Rattus norvegicus Tubb2b (Tubulin beta-2B chain)

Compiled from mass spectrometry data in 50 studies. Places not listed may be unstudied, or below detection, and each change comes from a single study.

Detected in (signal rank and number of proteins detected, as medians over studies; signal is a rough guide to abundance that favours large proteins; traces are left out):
- spinal dorsal horn — rank 24 of 1700 (1 study)
- cultured neuronal cells — rank 78 of 6300 (1 study)
- spinal cord — rank 92 of 5500 (4 studies, 14 to 470)
- oligodendrocyte precursor cells — rank 76 of 3400 (1 study)
- trigeminal ganglion — rank 120 of 4800 (1 study)
- NR8383 cells — rank 190 of 6000 (1 study)
- hippocampus — rank 240 of 4000 (7 studies, 26 to 2000)
- C6 cells — rank 130 of 770 (1 study)
- cerebellar white matter — rank 460 of 4900 (1 study)
- ovary — rank 350 of 2400 (1 study)
- cardiac fibroblasts — rank 390 of 2800 (1 study)
- colon — rank 370 of 1800 (1 study)
- brain — rank 500 of 3000 (6 studies, 1 to 1200)
- astrocytes — rank 260 of 780 (1 study)
- cerebellum molecular layer — rank 760 of 5100 (1 study)
- lung — rank 930 of 5100 (3 studies, 240 to 2600)
- heart primordium — rank 1200 of 7200 (1 study)
- submandibular gland — rank 1300 of 4700 (1 study)
- PC12 cells — rank 1100 of 2900 (2 studies, 140 to 2000)
- testis — rank 1500 of 3000 (4 studies, 1100 to 2100)
- heart left ventricle — rank 1600 of 3300 (1 study)
- kidney — rank 2000 of 5100 (5 studies, 1800 to 3100)
- frontal cortex — rank 2400 of 5800 (2 studies, 1500 to 3200)
- primitive heart tube — rank 2700 of 7100 (1 study)
- spleen — rank 1800 of 2600 (1 study)
- cardiomyocytes — rank 2300 of 4000 (3 studies, 790 to 3300)
- heart — rank 2500 of 4500 (4 studies, 1300 to 2800)
- Sertoli cells — rank 2900 of 4400 (1 study)
- R28 cells — rank 2900 of 4200 (1 study)

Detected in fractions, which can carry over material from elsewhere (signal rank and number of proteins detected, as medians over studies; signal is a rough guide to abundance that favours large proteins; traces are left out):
- striatum, membranes — rank 43 of 2400 (1 study)
- hippocampus, synaptoneurosomes — rank 65 of 3800 (1 study)
- PC12 cells, culture medium — rank 180 of 1600 (2 studies, 89 to 270)
- cultured neuronal cells, culture medium — rank 260 of 2900 (1 study)
- cortical neurons, cell surface — rank 210 of 830 (1 study)
- brain, synaptic vesicles — rank 480 of 2300 (2 studies, 180 to 790)

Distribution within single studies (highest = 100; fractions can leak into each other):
- brain 100, lung 27, testis 22, heart 13, down to liver 5
- testis 100, lung 55, kidney 51, skeletal muscle 33

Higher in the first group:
- rat PC12 cells (total cell lysate) | ATG5 knockout vs wild type | 1.9x (n=3)
- primary cells from DMBA-induced mammary tumours of female Wistar rats, expanded in culture | 3D spheroid culture vs 2D monolayer culture | quantified only in 3D spheroid (n=5)

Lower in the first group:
- rat alveolar macrophage NR8383 cells | iE-DAP with CDX vs iE-DAP alone | 1.5x (n=4)

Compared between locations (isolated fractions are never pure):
- Rattus norvegicus brain | synaptic vesicle fraction vs synaptosome fraction | 7.8x lower (n=3)
- Rattus norvegicus | brain vs liver | quantified only in brain (n=3)
- Rattus norvegicus | C6 glioma cells vs astrocytes | 2x higher (n=11)
- Rattus norvegicus | cardiac fibroblasts vs cardiomyocytes | 2.3x higher (n=3)
- Rattus norvegicus | kidney vs lung | 3.9x lower (n=8, technical repeats)
- Rattus norvegicus | liver vs brain | 22x lower (n=8, technical repeats)
- Rattus norvegicus | testis vs liver, both fresh frozen | 5x higher (n=4)
- Rattus norvegicus | testis vs kidney | 2x higher (n=4)